Title: Macaca fascicularis GALE, UDP-glucose 4-epimerase [A0A7N9CDX3]

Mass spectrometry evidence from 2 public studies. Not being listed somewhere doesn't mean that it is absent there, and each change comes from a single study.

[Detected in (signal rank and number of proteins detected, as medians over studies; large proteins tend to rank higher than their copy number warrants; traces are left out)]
* spinal cord | no. 1700 of 5200 (1 study)
* cerebral cortex | no. 2000 of 5300 (1 study)

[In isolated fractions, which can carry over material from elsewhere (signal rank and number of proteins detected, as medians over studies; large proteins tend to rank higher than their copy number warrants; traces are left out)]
* cerebral cortex, synaptosomes | no. 2300 of 7900 (1 study)